**Alanyl-tRNA synthetase, cytoplasmic (Aars), Cricetulus griseus [G3IG23]**

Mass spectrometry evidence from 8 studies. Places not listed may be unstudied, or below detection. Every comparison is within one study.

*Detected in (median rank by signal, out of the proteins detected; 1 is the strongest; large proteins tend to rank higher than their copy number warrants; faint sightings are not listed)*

* CHO cells; rank 68 of 1100 (1 study)
* V79 cells; rank 150 of 2200 (1 study)
* CHO-K1GS cells; rank 970 of 4700 (1 study)
* CHO-K1 cells; rank 1400 of 3000 (5 studies, 30 to 2500)

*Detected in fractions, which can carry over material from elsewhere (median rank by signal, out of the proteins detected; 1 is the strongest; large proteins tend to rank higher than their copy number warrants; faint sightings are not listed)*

* CHO cells, subcellular fractions pooled; rank 320 of 4600 (1 study)

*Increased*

* CHO-K1 cells from 2 L bioreactor fed-batch cultivations; day 7 vs day 3 of fed-batch cultivation: 1.9x (n=3)

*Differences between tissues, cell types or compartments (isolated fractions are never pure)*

* Cricetulus griseus CHO-K1 cells; small extracellular vesicles vs soluble host cell protein, late death phase: 15x higher (n=2)